== PSMB3 (Proteasome subunit beta) in Macaca fascicularis [G7PUK4] ==

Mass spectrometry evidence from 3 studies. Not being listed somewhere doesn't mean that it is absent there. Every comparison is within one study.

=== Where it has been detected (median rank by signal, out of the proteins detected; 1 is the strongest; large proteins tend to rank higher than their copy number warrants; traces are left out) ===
* sperm  rank 440 of 1500 (1 study)
* spinal cord  rank 1200 of 5200 (1 study)
* cerebral cortex  rank 1300 of 5300 (1 study)

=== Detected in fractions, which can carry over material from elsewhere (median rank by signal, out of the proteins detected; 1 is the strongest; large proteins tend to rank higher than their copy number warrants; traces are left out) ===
* cerebral cortex, synaptosomes  rank 1100 of 7900 (1 study)